Plasma proteins in UM-HET3 mice treated with 17α-estradiol versus control-diet mice

Genetically heterogeneous UM-HET3 mice received 17α-estradiol in their diet, and their plasma was compared with that of age-matched mice on the control diet. 17α-estradiol is a weakly estrogenic, non-feminizing stereoisomer of estradiol that extends lifespan in male but not female mice. Undepleted plasma was measured by label-free data-independent acquisition with micro-flow chromatography.

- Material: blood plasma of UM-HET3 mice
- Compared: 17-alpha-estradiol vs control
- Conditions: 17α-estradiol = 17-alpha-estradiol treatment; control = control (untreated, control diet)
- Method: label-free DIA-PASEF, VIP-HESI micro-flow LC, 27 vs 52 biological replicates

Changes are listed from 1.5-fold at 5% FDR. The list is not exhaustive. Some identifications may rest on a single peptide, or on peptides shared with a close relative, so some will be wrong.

Of 844 proteins compared, 4 were higher and 1 lower in “17α-estradiol” than in “control”.

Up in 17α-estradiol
gene_name,protein_name,fold_change,same_direction_in
Lifr,Leukemia inhibitory factor receptor,2-fold,24/27
Apoc2,Apolipoprotein C-II,1.8-fold,22/27
Pcyox1l,Prenylcysteine oxidase 1-like,1.8-fold,19/20
Apoe,Apolipoprotein E,1.5-fold,25/27

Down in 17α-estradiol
gene,description,fold_change,same_direction_in
Apoc4,Apolipoprotein C-IV,1.6-fold,24/27

A handful of plasma proteins change, and most are lipoprotein components. Apolipoproteins C-II and E are higher while apolipoprotein C-IV is lower, suggesting altered handling of triglyceride-rich lipoproteins. Any sex-specific effects, which are marked for this drug, are not separated here.